# Escherichia coli deoR (Deoxyribose operon repressor) [P0ACK5]

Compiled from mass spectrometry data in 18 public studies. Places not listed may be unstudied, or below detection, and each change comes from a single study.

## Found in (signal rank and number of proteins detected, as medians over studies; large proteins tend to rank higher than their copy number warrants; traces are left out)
cultured cells (Escherichia coli with Escherichia phage hildybeyeler) [no. 1300 of 2400 (1 study)]
cultured cells [no. 1500 of 2500 (8 studies, middle half 1400 to 1600)]
cultured cells (Escherichia coli with Escherichia virus T7) [no. 1600 of 2700 (1 study)]
biofilm [no. 1600 of 2400 (1 study)]

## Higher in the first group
periplasmic hGH production (Hbp signal peptide) vs empty vector [Escherichia coli W3110 Δrha cells carrying a rhamnose-inducible expression vector, grown in LB]: quantified only in Hbp-hGH (n=3)
periplasmic hGH production (PhoA signal peptide) vs empty vector [Escherichia coli W3110 Δrha cells carrying a rhamnose-inducible expression vector, grown in LB]: quantified only in PhoA-hGH (n=3)
early stationary phase vs exponential phase [Escherichia coli K-12 DH5α cells grown in M9LB medium]: 1.5x (n=3)

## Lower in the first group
editing-deficient IleRS vs wild-type IleRS, both with clpB deletion and valine added [Escherichia coli K-12 cells]: 1.5x (n=4)
editing-deficient IleRS vs wild-type IleRS, both with clpB deletion and norvaline added [Escherichia coli K-12 cells]: 1.6x (n=4)
90 min outgrowth vs stationary phase (0 min) [Escherichia coli K-12 cells growing in LB]: quantified only in 0 min (n=2)
tolC ybjP double deletion vs wild type, stationary phase [Escherichia coli BW25113 cells grown in Mueller Hinton broth, stationary phase]: 1.5x (n=3)

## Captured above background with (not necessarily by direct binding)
cstA promoter DNA pull-down vs control coding-sequence DNA pull-down [DNA pull-downs from whole-cell extracts of Escherichia coli MG1655 grown in LB medium]: quantified only in cstA promoter (n=3)
DXPS-ABP 1 adduct pull-down vs biotin control [pull-downs from Escherichia coli MG1655 lysate with immobilized DXPS-ABP 1 adducts]: 3x (n=3, technical repeats)